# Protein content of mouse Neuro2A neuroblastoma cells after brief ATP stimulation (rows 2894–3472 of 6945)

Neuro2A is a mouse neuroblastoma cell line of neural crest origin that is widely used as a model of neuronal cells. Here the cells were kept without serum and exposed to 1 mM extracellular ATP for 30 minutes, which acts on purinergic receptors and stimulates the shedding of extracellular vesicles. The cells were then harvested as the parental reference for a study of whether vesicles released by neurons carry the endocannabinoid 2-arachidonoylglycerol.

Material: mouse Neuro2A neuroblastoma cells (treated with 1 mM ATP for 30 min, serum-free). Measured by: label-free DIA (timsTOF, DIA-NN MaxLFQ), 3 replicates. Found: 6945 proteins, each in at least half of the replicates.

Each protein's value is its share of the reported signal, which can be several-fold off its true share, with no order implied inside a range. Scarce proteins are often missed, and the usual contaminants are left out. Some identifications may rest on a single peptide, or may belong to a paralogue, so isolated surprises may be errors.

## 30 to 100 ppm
gene,protein
Aars2,"Alanine--tRNA ligase, mitochondrial"
Abat,"4-aminobutyrate aminotransferase, mitochondrial"
Abhd10,"Palmitoyl-protein thioesterase ABHD10, mitochondrial"
Abhd16a,Phosphatidylserine lipase ABHD16A
Acad10,Acyl-CoA dehydrogenase family member 10
Acad8,"Isobutyryl-CoA dehydrogenase, mitochondrial"
Acbd5,Acyl-CoA-binding domain-containing protein 5
Acy1,Aminoacylase-1
Adamts4,A disintegrin and metalloproteinase with thrombospondin motifs 4
Add1,Alpha-adducin
Ahcyl2,Putative adenosylhomocysteinase 3
Ahi1,Jouberin
Ak6,Adenylate kinase isoenzyme 6
Akap8l,A-kinase anchor protein 8-like
Akap9,A-kinase anchor protein 9
Aldh5a1,"Succinate-semialdehyde dehydrogenase, mitochondrial"
Aldoc,Fructose-bisphosphate aldolase C
Alg1,Chitobiosyldiphosphodolichol beta-mannosyltransferase
Alg10b,"Dol-P-Glc:Glc(2)Man(9)GlcNAc(2)-PP-Dol alpha-1,2-glucosyltransferase"
Alg11,"GDP-Man:Man(3)GlcNAc(2)-PP-Dol alpha-1,2-mannosyltransferase"
Alkbh1,Nucleic acid dioxygenase ALKBH1
Ankle2,Ankyrin repeat and LEM domain-containing protein 2
Ankmy2,Ankyrin repeat and MYND domain-containing protein 2
Ankrd52,Serine/threonine-protein phosphatase 6 regulatory ankyrin repeat subunit C
Ap3s2,AP-3 complex subunit sigma-2
Apip,Methylthioribulose-1-phosphate dehydratase
App,Amyloid-beta precursor protein
Arap1,"Arf-GAP with Rho-GAP domain, ANK repeat and PH domain-containing protein 1"
Arfgap1,ADP-ribosylation factor GTPase-activating protein 1
Arfgap3,ADP-ribosylation factor GTPase-activating protein 3
Arfgef3,Brefeldin A-inhibited guanine nucleotide-exchange protein 3
Arfrp1,ADP-ribosylation factor-related protein 1
Arg1,Arginase-1
Arhgap30,Rho GTPase-activating protein 30
Arl6ip6,ADP-ribosylation factor-like protein 6-interacting protein 6
Arpin,Arpin
Ascc2,Activating signal cointegrator 1 complex subunit 2
Asf1a,Histone chaperone ASF1A
Atg5,Autophagy protein 5
Atp1a3,Sodium/potassium-transporting ATPase subunit alpha-3
Aurka,Aurora kinase A
Aurkb,Aurora kinase B
Babam1,BRISC and BRCA1-A complex member 1
Bag1,BAG family molecular chaperone regulator 1
Bak1,Bcl-2 homologous antagonist/killer
Bcar1,Breast cancer anti-estrogen resistance protein 1
Bckdha,"2-oxoisovalerate dehydrogenase subunit alpha, mitochondrial"
Bicd2,Protein bicaudal D homolog 2
Bola1,BolA-like protein 1
Brd1,Bromodomain-containing protein 1
Brpf1,Peregrin
Bsdc1,BSD domain-containing protein 1
Camsap3,Calmodulin-regulated spectrin-associated protein 3
Carnmt1,Carnosine N-methyltransferase
Cars2,"Probable cysteine--tRNA ligase, mitochondrial"
Cavin2,Caveolae-associated protein 2
Cbwd1,
Ccdc134,Coiled-coil domain-containing protein 134
Ccdc43,Coiled-coil domain-containing protein 43
Ccdc58,
Ccdc59,Thyroid transcription factor 1-associated protein 26
Ccdc6,Coiled-coil domain-containing protein 6
Ccdc77,Coiled-coil domain-containing protein 77
Ccz1,Vacuolar fusion protein CCZ1 homolog
Cd47,Leukocyte surface antigen CD47
Cdc34,Ubiquitin-conjugating enzyme E2 R1
Cdc42ep1,Cdc42 effector protein 1
Cdk5rap1,Mitochondrial tRNA methylthiotransferase CDK5RAP1
Cdk5rap3,CDK5 regulatory subunit-associated protein 3
Cdv3,Protein CDV3
Cemip2,Cell surface hyaluronidase
Cep97,Centrosomal protein of 97 kDa
Cers4,Ceramide synthase 4
Chd6,Chromodomain-helicase-DNA-binding protein 6
Cherp,Calcium homeostasis endoplasmic reticulum protein
Chkb,Choline/ethanolamine kinase
Chmp5,Charged multivesicular body protein 5
Cisd3,"CDGSH iron-sulfur domain-containing protein 3, mitochondrial"
Ckm,Creatine kinase M-type
Ckmt1,"Creatine kinase U-type, mitochondrial"
Cks1b,Cyclin-dependent kinases regulatory subunit 1
Cks2,Cyclin-dependent kinases regulatory subunit 2
Clptm1l,Lipid scramblase CLPTM1L
Cnn2,Calponin-2
Cnot4,CCR4-NOT transcription complex subunit 4
Cnot8,CCR4-NOT transcription complex subunit 8
Cnrip1,CB1 cannabinoid receptor-interacting protein 1
Commd2,COMM domain-containing protein 2
Coro1b,Coronin-1B
Cox15,Heme A synthase COX15
Cpe,Carboxypeptidase E
Cpt2,"Carnitine O-palmitoyltransferase 2, mitochondrial"
Csrp2,Cysteine and glycine-rich protein 2
Cwc15,Spliceosome-associated protein CWC15 homolog
Cyb5a,Cytochrome b5
Daglb,Diacylglycerol lipase-beta
Dclk1,Serine/threonine-protein kinase DCLK1
Dctn5,Dynactin subunit 5
Dcun1d5,DCN1-like protein 5
Dda1,DET1- and DDB1-associated protein 1
Ddhd2,Triacylglycerol hydrolase DDHD2
Dera,Deoxyribose-phosphate aldolase
Derl2,Derlin-2
Dgke,Diacylglycerol kinase epsilon
Dguok,"Deoxyguanosine kinase, mitochondrial"
Dhx8,ATP-dependent RNA helicase DHX8
Dip2a,Disco-interacting protein 2 homolog A
Dlg1,Disks large homolog 1
Dmap1,DNA methyltransferase 1-associated protein 1
Dmpk,Myotonin-protein kinase
Dnajb6,DnaJ homolog subfamily B member 6
Dnajc15,DnaJ homolog subfamily C member 15
Dnajc16,DnaJ homolog subfamily C member 16
Dnttip1,Deoxynucleotidyltransferase terminal-interacting protein 1
Dock4,Dedicator of cytokinesis protein 4
Dpf2,Zinc finger protein ubi-d4
Dph1,2-(3-amino-3-carboxypropyl)histidine synthase subunit 1
Dph2,2-(3-amino-3-carboxypropyl)histidine synthase subunit 2
Dph5,Diphthine methyl ester synthase
Dpp9,Dipeptidyl peptidase 9
Dynll1,"Dynein light chain 1, cytoplasmic"
Ebp,"3-beta-hydroxysteroid-Delta(8),Delta(7)-isomerase"
Edc3,Enhancer of mRNA-decapping protein 3
Eea1,Early endosome antigen 1
Eif1ax,"Eukaryotic translation initiation factor 1A, X-chromosomal"
Epb41l4a,Band 4.1-like protein 4A
Ercc4,DNA repair endonuclease XPF
Erlin1,Erlin-1
Fads3,Fatty acid desaturase 3
Faf1,FAS-associated factor 1
Farp1,"FERM, ARHGEF and pleckstrin domain-containing protein 1"
Fbxo22,F-box only protein 22
Fbxo30,F-box only protein 30
Fbxo42,F-box only protein 42
Fermt2,Fermitin family homolog 2
Fitm2,Acyl-coenzyme A diphosphatase FITM2
Fkbp10,Peptidyl-prolyl cis-trans isomerase FKBP10
Flot1,Flotillin-1
Flot2,Flotillin-2
Fntb,Protein farnesyltransferase subunit beta
Fuca2,Plasma alpha-L-fucosidase
Gamt,Guanidinoacetate N-methyltransferase
Gatd1,Glutamine amidotransferase-like class 1 domain-containing protein 1
Gcat,"2-amino-3-ketobutyrate coenzyme A ligase, mitochondrial"
Gcsh,"Glycine cleavage system H protein, mitochondrial"
Ghitm,Growth hormone-inducible transmembrane protein
Gins3,DNA replication complex GINS protein PSF3
Gins4,DNA replication complex GINS protein SLD5
Git1,ARF GTPase-activating protein GIT1
Glce,D-glucuronyl C5-epimerase
Glmn,Glomulin
Gmip,GEM-interacting protein
Gmpr2,GMP reductase 2
Gnpnat1,Glucosamine 6-phosphate N-acetyltransferase
Gns,N-acetylglucosamine-6-sulfatase
Golga2,Golgin subfamily A member 2
Golga4,Golgin subfamily A member 4
Golga5,Golgin subfamily A member 5
Golm2,Protein GOLM2
Gpat4,Glycerol-3-phosphate acyltransferase 4
Gpatch11,G patch domain-containing protein 11
Gpatch4,G patch domain-containing protein 4
Gpcpd1,Glycerophosphocholine phosphodiesterase GPCPD1
Gpd1l,Glycerol-3-phosphate dehydrogenase 1-like protein
Gpn1,GPN-loop GTPase 1
Gsto1,Glutathione S-transferase omega-1
Gtf2b,Transcription initiation factor IIB
Gtf3c1,General transcription factor 3C polypeptide 1
Gtf3c4,General transcription factor 3C polypeptide 4
H2-D1,
Hdhd5,Haloacid dehalogenase-like hydrolase domain-containing 5
Herc4,Probable E3 ubiquitin-protein ligase HERC4
Hexb,Beta-hexosaminidase subunit beta
Hgsnat,Heparan-alpha-glucosaminide N-acetyltransferase
Hmbs,Porphobilinogen deaminase
Hmgcr,3-hydroxy-3-methylglutaryl-coenzyme A reductase
Hspbap1,HSPB1-associated protein 1
Ifrd1,Interferon-related developmental regulator 1
Igbp1,Immunoglobulin-binding protein 1
Igsf8,Immunoglobulin superfamily member 8
Ilkap,Integrin-linked kinase-associated serine/threonine phosphatase 2C
Ints10,Integrator complex subunit 10
Islr2,Immunoglobulin superfamily containing leucine-rich repeat protein 2
Itga1,Integrin alpha-1
Kdm3b,Lysine-specific demethylase 3B
Kif2c,Kinesin-like protein KIF2C
Kpna1,Importin subunit alpha-5
Kras,GTPase KRas
Kri1,Protein KRI1 homolog
L1cam,Neural cell adhesion molecule L1
Lamtor2,Ragulator complex protein LAMTOR2
Lancl2,LanC-like protein 2
Lars2,"Probable leucine--tRNA ligase, mitochondrial"
Lmbrd2,G-protein coupled receptor-associated protein LMBRD2
Lpgat1,Acyl-CoA:lysophosphatidylglycerol acyltransferase 1
Lrrc58,Leucine-rich repeat-containing protein 58
Mad2l1bp,MAD2L1-binding protein
Maea,E3 ubiquitin-protein transferase MAEA
Magt1,Dolichyl-diphosphooligosaccharide--protein glycosyltransferase subunit MAGT1
Man1a2,"Mannosyl-oligosaccharide 1,2-alpha-mannosidase IB"
Man2c1,Alpha-mannosidase 2C1
Map1a,Microtubule-associated protein 1A
Map2k3,Dual specificity mitogen-activated protein kinase kinase 3
Map2k7,Dual specificity mitogen-activated protein kinase kinase 7
Map4k1,Mitogen-activated protein kinase kinase kinase kinase 1
Map7d1,MAP7 domain-containing protein 1
Mapk12,Mitogen-activated protein kinase 12
Mapre2,Microtubule-associated protein RP/EB family member 2
Maz,Myc-associated zinc finger protein
Mcub,"Calcium uniporter regulatory subunit MCUb, mitochondrial"
Med1,Mediator of RNA polymerase II transcription subunit 1
Mepce,7SK snRNA methylphosphate capping enzyme
Mff,Mitochondrial fission factor
Mfn1,Mitofusin-1
Mgat2,"Alpha-1,6-mannosyl-glycoprotein 2-beta-N-acetylglucosaminyltransferase"
Mien1,Migration and invasion enhancer 1
MINDY3,
Mipep,Mitochondrial intermediate peptidase
Mpc1,Mitochondrial pyruvate carrier 1
Mpdu1,Mannose-P-dolichol utilization defect 1 protein
Mpp2,MAGUK p55 subfamily member 2
Mri1,Methylthioribose-1-phosphate isomerase
Mrm1,"rRNA methyltransferase 1, mitochondrial"
Mrpl42,Large ribosomal subunit protein mL42
Mrpl44,Large ribosomal subunit protein mL44
Mrpl54,Large ribosomal subunit protein mL54
Mrps16,Small ribosomal subunit protein bS16m
Mrps18a,Large ribosomal subunit protein mL66
Mrps24,Small ribosomal subunit protein uS3m
Msh3,DNA mismatch repair protein Msh3
mt-Co3,Cytochrome c oxidase subunit 3
Mtmr2,"Phosphatidylinositol-3,5-bisphosphate 3-phosphatase MTMR2"
Mtpn,Myotrophin
Mtres1,Mitochondrial transcription rescue factor 1
Mvp,Major vault protein
Mycbp2,E3 ubiquitin-protein ligase MYCBP2
Myo18a,Unconventional myosin-XVIIIa
Myo3b,Myosin-IIIb
Nagk,N-acetyl-D-glucosamine kinase
Nav1,Neuron navigator 1
Nceh1,Neutral cholesterol ester hydrolase 1
Ncor2,Nuclear receptor corepressor 2
Ndufs5,NADH dehydrogenase [ubiquinone] iron-sulfur protein 5
Ndufs6,"NADH dehydrogenase [ubiquinone] iron-sulfur protein 6, mitochondrial"
Nedd8,Ubiquitin-like protein NEDD8
Nefh,Neurofilament heavy polypeptide
Nelfb,Negative elongation factor B
Nelfe,Negative elongation factor E
Nes,Nestin
Nfyb,Nuclear transcription factor Y subunit beta
Nfyc,Nuclear transcription factor Y subunit gamma
Nit1,Deaminated glutathione amidase
Nom1,Nucleolar MIF4G domain-containing protein 1
Npc2,NPC intracellular cholesterol transporter 2
Npm3,Nucleoplasmin-3
Nsd3,Histone-lysine N-methyltransferase NSD3
Nsun5,28S rRNA (cytosine-C(5))-methyltransferase
Nubp1,Cytosolic Fe-S cluster assembly factor NUBP1
Nudt2,Bis(5'-nucleosyl)-tetraphosphatase [asymmetrical]
Nufip2,FMR1-interacting protein NUFIP2
Nusap1,Nucleolar and spindle-associated protein 1
Os9,Protein OS-9
Osbpl9,Oxysterol-binding protein-related protein 9
Ostc,Oligosaccharyltransferase complex subunit OSTC
Otud4,OTU domain-containing protein 4
Paat,ATPase PAAT
Pak1,Serine/threonine-protein kinase PAK 1
Papola,Poly(A) polymerase alpha
Papss1,Bifunctional 3'-phosphoadenosine 5'-phosphosulfate synthase 1
Parn,Poly(A)-specific ribonuclease PARN
Pbx3,Pre-B-cell leukemia transcription factor 3
Pcbp4,Poly(rC)-binding protein 4
Pccb,"Propionyl-CoA carboxylase beta chain, mitochondrial"
Pcyt1a,Choline-phosphate cytidylyltransferase A
Pdcd10,Programmed cell death protein 10
Pdcl,Phosducin-like protein
Pde12,"2',5'-phosphodiesterase 12"
Pdia5,Protein disulfide-isomerase A5
Pef1,Peflin
Peg10,Retrotransposon-derived protein PEG10
Pex16,Peroxisomal membrane protein PEX16
Pex5,Peroxisomal targeting signal 1 receptor
Pfkfb2,"6-phosphofructo-2-kinase/fructose-2,6-bisphosphatase 2"
Pgrmc1,Membrane-associated progesterone receptor component 1
Phactr4,Phosphatase and actin regulator 4
Phc2,Polyhomeotic-like protein 2
Phf14,PHD finger protein 14
Pkn2,Serine/threonine-protein kinase N2
Plcg1,"1-phosphatidylinositol 4,5-bisphosphate phosphodiesterase gamma-1"
Plekhh3,Pleckstrin homology domain-containing family H member 3
Plpp1,Phospholipid phosphatase 1
Plxnb2,Plexin-B2
Pnkp,Bifunctional polynucleotide phosphatase/kinase
Pofut1,GDP-fucose protein O-fucosyltransferase 1
Polr2f,"DNA-directed RNA polymerases I, II, and III subunit RPABC2"
Polr3h,DNA-directed RNA polymerase III subunit RPC8
Pop4,Ribonuclease P protein subunit p29
Pphln1,Periphilin-1
Ppig,Peptidyl-prolyl cis-trans isomerase G
Ppil4,Peptidyl-prolyl cis-trans isomerase-like 4
Ppm1a,Protein phosphatase 1A
Ppp2r5b,Serine/threonine-protein phosphatase 2A 56 kDa regulatory subunit beta isoform
Ppp4c,Serine/threonine-protein phosphatase 4 catalytic subunit
Ppp4r2,Serine/threonine-protein phosphatase 4 regulatory subunit 2
Prepl,Prolyl endopeptidase-like
Prkca,Protein kinase C alpha type
Prkci,Protein kinase C iota type
Prkx,cAMP-dependent protein kinase catalytic subunit PRKX
Prpf38a,Pre-mRNA-splicing factor 38A
Prpf4b,
Psmg4,Proteasome assembly chaperone 4
Ptcd1,"Pentatricopeptide repeat-containing protein 1, mitochondrial"
Ptgr1,Prostaglandin reductase 1
Ptk2,Focal adhesion kinase 1
Ptpn2,Tyrosine-protein phosphatase non-receptor type 2
Pum1,Pumilio homolog 1
Pus10,tRNA pseudouridine synthase Pus10
Pus7l,Pseudouridylate synthase PUS7L
Pxdn,Peroxidasin homolog
Pycr1,"Pyrroline-5-carboxylate reductase 1, mitochondrial"
Qrich1,Transcriptional regulator QRICH1
Rabgap1,Rab GTPase-activating protein 1
Rabif,Guanine nucleotide exchange factor MSS4
Rad18,E3 ubiquitin-protein ligase RAD18
Rad51,DNA repair protein RAD51 homolog 1
Ralb,Ras-related protein Ral-B
Ranbp10,Ran-binding protein 10
Rasa3,Ras GTPase-activating protein 3
Rasal3,RAS protein activator like-3
Rbm10,
Rbm7,RNA-binding protein 7
Ret,Proto-oncogene tyrosine-protein kinase receptor Ret
Rif1,Telomere-associated protein RIF1
Rnf114,E3 ubiquitin-protein ligase RNF114
Rnf213,E3 ubiquitin-protein ligase RNF213
Rpp40,Ribonuclease P protein subunit p40
Rps19bp1,Active regulator of SIRT1
Rptor,Regulatory-associated protein of mTOR
Rraga,Ras-related GTP-binding protein A
Rras,Ras-related protein R-Ras
Rrm2b,Ribonucleoside-diphosphate reductase subunit M2 B
Safb2,Scaffold attachment factor B2
Scly,Selenocysteine lyase
Sde2,Splicing regulator SDE2
Senp3,Sentrin-specific protease 3
Serpinb6,Serpin B6
Setd7,Histone-lysine N-methyltransferase SETD7
Sh3bgrl,Adapter Sh3bgrl
Slc12a4,Solute carrier family 12 member 4
Slc25a25,Mitochondrial adenyl nucleotide antiporter SLC25A25
Slc44a1,Choline transporter-like protein 1
Slc7a3,Cationic amino acid transporter 3
Slc7a6os,Probable RNA polymerase II nuclear localization protein SLC7A6OS
Smap,Small acidic protein
Snap23,Synaptosomal-associated protein 23
Snx17,Sorting nexin-17
Snx8,Sorting nexin-8
Spag9,C-Jun-amino-terminal kinase-interacting protein 4
Spg7,Mitochondrial inner membrane m-AAA protease component paraplegin
Spout1,28S rRNA (uridine-N(3))-methyltransferase
Srfbp1,Serum response factor-binding protein 1
Stag1,Cohesin subunit SA-1
Stk38,Serine/threonine-protein kinase 38
Suox,"Sulfite oxidase, mitochondrial"
Suz12,Polycomb protein Suz12
Syap1,Synapse-associated protein 1
Syvn1,E3 ubiquitin-protein ligase synoviolin
Taco1,Translational activator of cytochrome c oxidase 1
Taf6,Transcription initiation factor TFIID subunit 6
Tanc1,Protein TANC1
Tarbp2,RISC-loading complex subunit TARBP2
Tbk1,Serine/threonine-protein kinase TBK1
Tdp1,Tyrosyl-DNA phosphodiesterase 1
Tefm,"Transcription elongation factor, mitochondrial"
Tgs1,Trimethylguanosine synthase
Thoc5,THO complex subunit 5 homolog
Thoc7,THO complex subunit 7 homolog
Tmed3,Transmembrane emp24 domain-containing protein 3
Tmem120a,Transmembrane protein 120A
Tmem131,Transmembrane protein 131
Tmem161a,Transmembrane protein 161A
Tmem165,Putative divalent cation/proton antiporter TMEM165
Tmem167a,Protein kish-A
Tmem63b,Mechanosensitive cation channel TMEM63B
Tmem65,Transmembrane protein 65
Tmem70,"Transmembrane protein 70, mitochondrial"
Tmtc3,Protein O-mannosyl-transferase TMTC3
Tnpo2,Transportin-2
Tom1l2,TOM1-like protein 2
Tor1b,Torsin-1B
Tpd52,Tumor protein D52
Tpgs1,Tubulin polyglutamylase complex subunit 1
Tpm1,Tropomyosin alpha-1 chain
Tpmt,Thiopurine S-methyltransferase
Tpx2,Targeting protein for Xklp2
Trabd,TraB domain-containing protein
Trappc11,Trafficking protein particle complex subunit 11
Trappc12,Trafficking protein particle complex subunit 12
Trappc2,Trafficking protein particle complex subunit 2
Trappc4,Trafficking protein particle complex subunit 4
Trappc5,Trafficking protein particle complex subunit 5
Trim25,E3 ubiquitin/ISG15 ligase TRIM25
Trim47,E3 ubiquitin-protein ligase TRIM47
Trmt2a,tRNA (uracil-5-)-methyltransferase homolog A
Trmt5,tRNA (guanine(37)-N(1))-methyltransferase
Trpv2,Transient receptor potential cation channel subfamily V member 2
Trrap,Transformation/transcription domain-associated protein
Tspo,Translocator protein
Tsr2,Pre-rRNA-processing protein TSR2 homolog
Ttc27,Tetratricopeptide repeat protein 27
Ttc29,Tetratricopeptide repeat protein 29
Ttc39b,Tetratricopeptide repeat protein 39B
Ttf2,Transcription termination factor 2
Ttl,Tubulin--tyrosine ligase
Ttll7,Tubulin polyglutamylase TTLL7
Tubg1,Tubulin gamma-1 chain
Tubgcp2,Gamma-tubulin complex component 2
Txlng,Gamma-taxilin
Txnrd3,Thioredoxin reductase 3
Uba5,Ubiquitin-like modifier-activating enzyme 5
Ube2d1,Ubiquitin-conjugating enzyme E2 D1
Ube2g1,Ubiquitin-conjugating enzyme E2 G1
Ube2j1,Ubiquitin-conjugating enzyme E2 J1
Ube2v2,Ubiquitin-conjugating enzyme E2 variant 2
Uck1,Uridine-cytidine kinase 1
Unc45a,Protein unc-45 homolog A
Uri1,Unconventional prefoldin RPB5 interactor
Use1,Vesicle transport protein USE1
Usp19,Ubiquitin carboxyl-terminal hydrolase 19
Usp30,Ubiquitin carboxyl-terminal hydrolase 30
Usp4,Ubiquitin carboxyl-terminal hydrolase 4
Utp11,Probable U3 small nucleolar RNA-associated protein 11
Utp23,rRNA-processing protein UTP23 homolog
Vamp3,Vesicle-associated membrane protein 3
Vps11,Vacuolar protein sorting-associated protein 11 homolog
Vps33a,Vacuolar protein sorting-associated protein 33A
Vps35l,VPS35 endosomal protein-sorting factor-like
Vps50,Syndetin
Vps52,Vacuolar protein sorting-associated protein 52 homolog
Vti1b,Vesicle transport through interaction with t-SNAREs homolog 1B
Washc3,WASH complex subunit 3
Wasl,Actin nucleation-promoting factor WASL
Wbp4,WW domain-binding protein 4
Wdhd1,WD repeat and HMG-box DNA-binding protein 1
Wdr4,tRNA (guanine-N(7)-)-methyltransferase non-catalytic subunit WDR4
Wdr45b,WD repeat domain phosphoinositide-interacting protein 3
Wdr48,WD repeat-containing protein 48
Wdr6,tRNA (34-2'-O)-methyltransferase regulator WDR6
Wdr7,WD repeat-containing protein 7
Wdr89,WD repeat-containing protein 89
Wdr91,WD repeat-containing protein 91
Wdr92,
Wfikkn2,"WAP, Kazal, immunoglobulin, Kunitz and NTR domain-containing protein 2"
Wnk1,Serine/threonine-protein kinase WNK1
Wwc2,Protein WWC2
Xpnpep3,Xaa-Pro aminopeptidase 3
Yrdc,Threonylcarbamoyl-AMP synthase
Ythdc1,YTH domain-containing protein 1
Zmym2,Zinc finger MYM-type protein 2
Znf598,E3 ubiquitin-protein ligase ZNF598
Zranb2,Zinc finger Ran-binding domain-containing protein 2
Zwint,Outer kinetochore KNL1 complex subunit ZWINT

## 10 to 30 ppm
gene_name,protein_name
Ablim1,Actin-binding LIM protein 1
Abt1,Activator of basal transcription 1
Acaa1a,"3-ketoacyl-CoA thiolase A, peroxisomal"
Ada,Adenosine deaminase
Agpat4,1-acyl-sn-glycerol-3-phosphate acyltransferase delta
Aldh4a1,"Delta-1-pyrroline-5-carboxylate dehydrogenase, mitochondrial"
Anapc1,Anaphase-promoting complex subunit 1
Apaf1,Apoptotic protease-activating factor 1
Appl1,DCC-interacting protein 13-alpha
Arid2,AT-rich interactive domain-containing protein 2
Arrb2,Beta-arrestin-2
Atg3,Ubiquitin-like-conjugating enzyme ATG3
Atrx,Transcriptional regulator ATRX
Bap18,
Bles03,UPF0696 protein C11orf68 homolog
Brd3,Bromodomain-containing protein 3
Carm1,Histone-arginine methyltransferase CARM1
Cbl,E3 ubiquitin-protein ligase CBL
Cdc123,Translation initiation factor eIF2 assembly protein
Cetn3,Centrin-3
Cit,Citron Rho-interacting kinase
Cnga2,Cyclic nucleotide-gated channel alpha-2
Cog7,Conserved oligomeric Golgi complex subunit 7
Custos,Protein CUSTOS
Cwf19l1,CWF19-like protein 1
Cyth3,Cytohesin-3
D11Wsu47e,
Dffa,DNA fragmentation factor subunit alpha
Dst,Dystonin
Ect2,Protein ECT2
Eloa,Elongin-A
Elp4,Elongator complex protein 4
Eny2,Transcription and mRNA export factor ENY2
Fam210a,Protein FAM210A
Fcf1,rRNA-processing protein FCF1 homolog
Fcho2,F-BAR domain only protein 2
Gabpa,GA-binding protein alpha chain
Gopc,Golgi-associated PDZ and coiled-coil motif-containing protein
Gpr107,Protein GPR107
Gtf2f1,General transcription factor IIF subunit 1
Gucy1b1,Guanylate cyclase soluble subunit beta-1
Hagh,"Hydroxyacylglutathione hydrolase, mitochondrial"
Hap1,Huntingtin-associated protein 1
Hars2,"Histidine--tRNA ligase, mitochondrial"
Hmgn5,High mobility group nucleosome-binding domain-containing protein 5
Hpcal1,Hippocalcin-like protein 1
Ints4,Integrator complex subunit 4
Isca2,"Iron-sulfur cluster assembly 2 homolog, mitochondrial"
Isy1,Pre-mRNA-splicing factor ISY1 homolog
Jak1,Tyrosine-protein kinase JAK1
Kct2,Keratinocyte-associated transmembrane protein 2
Kti12,Protein KTI12 homolog
Lrrc8b,Volume-regulated anion channel subunit LRRC8B
Lsm7,U6 snRNA-associated Sm-like protein LSm7
Magi1,"Membrane-associated guanylate kinase, WW and PDZ domain-containing protein 1"
Mdm1,Nuclear protein MDM1
Melk,Maternal embryonic leucine zipper kinase
Mpdz,Multiple PDZ domain protein
Mpi,Mannose-6-phosphate isomerase
Mpp3,MAGUK p55 subfamily member 3
Mrpl34,Large ribosomal subunit protein bL34m
Mtfr1l,Mitochondrial fission regulator 1-like
Myt1,Myelin transcription factor 1
Naa10,N-alpha-acetyltransferase 10
Naa30,N-alpha-acetyltransferase 30
Nacad,NAC-alpha domain-containing protein 1
Nck1,SH2/SH3 adapter protein Nck1
Ndufb8,"NADH dehydrogenase [ubiquinone] 1 beta subcomplex subunit 8, mitochondrial"
Niban2,Protein Niban 2
Noct,Nocturnin
Nol12,Nucleolar protein 12
Nudt9,"ADP-ribose pyrophosphatase, mitochondrial"
Orc4,Origin recognition complex subunit 4
Ormdl2,ORM1-like protein 2
Pdpr,"Pyruvate dehydrogenase phosphatase regulatory subunit, mitochondrial"
Phox2b,Paired mesoderm homeobox protein 2B
Polr3f,DNA-directed RNA polymerase III subunit RPC6
Prkrip1,PRKR-interacting protein 1
Prune1,Exopolyphosphatase PRUNE1
Rbfox2,RNA binding protein fox-1 homolog 2
Rce1,CAAX prenyl protease 2
Rela,Transcription factor p65
Rpusd4,"Pseudouridylate synthase RPUSD4, mitochondrial"
Rrn3,RNA polymerase I-specific transcription initiation factor RRN3
Sardh,"Sarcosine dehydrogenase, mitochondrial"
Scd2,Stearoyl-CoA desaturase 2
Scfd2,Sec1 family domain-containing protein 2
Sdf2l1,Stromal cell-derived factor 2-like protein 1
Sdf4,45 kDa calcium-binding protein
Setd1a,Histone-lysine N-methyltransferase SETD1A
Sh3gl1,Endophilin-A2
Sh3kbp1,SH3 domain-containing kinase-binding protein 1
Shq1,Protein SHQ1 homolog
Slc15a4,Solute carrier family 15 member 4
Slc25a32,Solute carrier family 25 member 32
Slc35f6,Solute carrier family 35 member F6
Slc36a1,Proton-coupled amino acid transporter 1
Slc39a11,Zinc transporter ZIP11
Stmn3,Stathmin-3
Stx6,Syntaxin-6
Stxbp2,Syntaxin-binding protein 2
Sugp1,SURP and G-patch domain-containing protein 1
Tamm41,"Phosphatidate cytidylyltransferase, mitochondrial"
Tbc1d13,TBC1 domain family member 13
Tbc1d5,TBC1 domain family member 5
Timeless,Protein timeless homolog
Tk1,"Thymidine kinase, cytosolic"
Trmu,Mitochondrial tRNA-specific 2-thiouridylase 1
Tut1,Speckle targeted PIP5K1A-regulated poly(A) polymerase
Txn2,"Thioredoxin, mitochondrial"
Vipas39,Spermatogenesis-defective protein 39 homolog
Vps39,Vam6/Vps39-like protein
Vrk3,Serine/threonine-protein kinase VRK3
Wdr13,WD repeat-containing protein 13
Wdr37,WD repeat-containing protein 37
Zfpm1,Zinc finger protein ZFPM1
Znrd2,Protein ZNRD2